== Mus musculus Cpt1c, Palmitoyl thioesterase CPT1C ==

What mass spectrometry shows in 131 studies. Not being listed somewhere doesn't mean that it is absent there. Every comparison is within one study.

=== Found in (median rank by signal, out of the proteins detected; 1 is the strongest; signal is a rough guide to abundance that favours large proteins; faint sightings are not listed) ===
* dentate gyrus; no. 1200 of 4700 (1 study)
* hippocampal CA pyramidal cell layer; no. 1200 of 3800 (1 study)
* forebrain excitatory neurons; no. 1800 of 4700 (1 study)
* cerebral cortex; no. 2200 of 6500 (10 studies, middle half 1900 to 3900)
* cortico-hippocampal neurons; no. 1700 of 3800 (1 study)
* thalamus; no. 2600 of 8800 (1 study)
* lymph node fibroblastic reticular cells; no. 1500 of 2800 (1 study)
* corpus callosum; no. 2000 of 5100 (2 studies, 1400 to 2700)
* hippocampus; no. 2000 of 4700 (32 studies, middle half 1700 to 2300)
* cortical astrocytes; no. 2400 of 6500 (1 study)
* nucleus accumbens; no. 2200 of 5400 (1 study)
* striatum; no. 2300 of 5700 (5 studies, 2000 to 3900)
* cortex; no. 2200 of 5400 (2 studies, 2100 to 2400)
* dentate gyrus granule cell layer; no. 1900 of 3700 (1 study)
* cortical neurons; no. 2900 of 8600 (1 study)
* hippocampal neurons; no. 2700 of 7300 (2 studies, 2500 to 2900)
* quadriceps muscle; no. 2000 of 4000 (1 study)
* cultured hippocampal neurons; no. 2100 of 4400 (1 study)
* hypothalamus; no. 2600 of 6300 (5 studies, 2300 to 4800)
* midbrain; no. 2400 of 5100 (1 study)
* dorsal root ganglion; no. 3000 of 7900 (3 studies, 2600 to 3200)
* brain; no. 2600 of 5900 (31 studies, middle half 2100 to 2900)
* retina; no. 3100 of 7300 (3 studies, 2600 to 4000)
* prefrontal cortex; no. 2900 of 6200 (3 studies, 2900 to 3700)
* podocytes; no. 3200 of 7400 (1 study)
* primary neurons; no. 3600 of 9200 (1 study)
* cerebellum; no. 3200 of 6900 (3 studies, 3100 to 3500)
* brain endothelial cells; no. 3300 of 7200 (1 study)
* testis; no. 3700 of 8400 (1 study)
* olfactory bulb; no. 2500 of 3600 (1 study)
* MIN6 cells; no. 4100 of 8300 (1 study)
* pericytes; no. 3300 of 5000 (1 study)
* spinal cord stem cell cultures; no. 3200 of 4900 (1 study)
* lung fibroblasts; no. 4100 of 7100 (1 study)
* liver; no. 5000 of 11000 (1 study)
* fibroblasts; no. 4600 of 7900 (1 study)
* forebrain; no. 4500 of 7600 (1 study)
* embryonic fibroblasts; no. 4900 of 8500 (2 studies, 4400 to 5400)
* kidney; no. 5600 of 11000 (1 study)
* hepatoma cells; no. 5300 of 8600 (1 study)
* embryonic stem cells; no. 4900 of 7200 (1 study)
* hippocampal graft (Homo sapiens with Mus musculus); no. 5200 of 7600 (1 study)
* colon; no. 5100 of 7500 (1 study)

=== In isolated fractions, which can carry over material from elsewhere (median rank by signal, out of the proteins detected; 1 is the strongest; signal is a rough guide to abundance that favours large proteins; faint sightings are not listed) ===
* brain, membranes; no. 710 of 4300 (2 studies, 580 to 840)
* forebrain, integral membranes; no. 540 of 1900 (1 study)
* hippocampus, synaptosomes; no. 1600 of 8100 (1 study)
* cerebral cortex, synaptosomes; no. 2100 of 8100 (1 study)
* cerebral cortex, synaptoneurosomes; no. 2400 of 8600 (1 study)

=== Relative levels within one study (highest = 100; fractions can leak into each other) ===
* brain 100, kidney 17, liver 13
* brain 100, liver 37, kidney 28

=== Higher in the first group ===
* brain of C57BL/6J mice | 4 weeks vs 1 week of age | 2× (n=9)
* C2C12 mouse myotubes | T-cadherin siRNA vs control siRNA | 2.1× (n=4)
* mouse embryonic fibroblasts and early iPSC colonies during reprogramming with Yamanaka factors | CYLD-deficient vs wild-type, day 3 of reprogramming | 1.8× (n=3)
* mouse MH22a hepatoma cells | tirapazamine-resistant subline (kept in 5 µM tirapazamine) vs parental line | 1.9× (n=3)
* CD11b-positive microglia isolated from cerebrum of mice | APP NL-G-F knock-in vs wild type, 12 months old | 10× (n=3)
* sorted male germ cells from mouse testis | round spermatids vs late diplotene spermatocytes | 1.6× (n=3)

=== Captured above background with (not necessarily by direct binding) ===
* BioID streptavidin pull-downs from cultured mouse cortical neurons | GRIA2 BioID pull-down vs luciferase BioID control | 3× (n=3)

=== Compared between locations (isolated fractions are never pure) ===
* Mus musculus | isolated brain endothelial cells vs full brain tissue | 6.1× lower (n=4)
* Mus musculus synaptic membranes | cerebellum vs hippocampus, males | 2.2× lower (n=4)
* Mus musculus | kidney vs brain | 6× lower (n=2)
* Mus musculus | kidney vs brain | 3.6× lower (n=2)
* Mus musculus | liver vs brain | 7.6× lower (n=2)
* Mus musculus | liver vs brain | 2.8× lower (n=2)

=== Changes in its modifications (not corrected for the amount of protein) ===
* T791 phosphorylation (Q8BGD5): hippocampus of adult male C57BL/6N mice | pilocarpine-induced status epilepticus vs mock treatment, both 4 h after, diazepam given to both | 1.5× higher (n=4)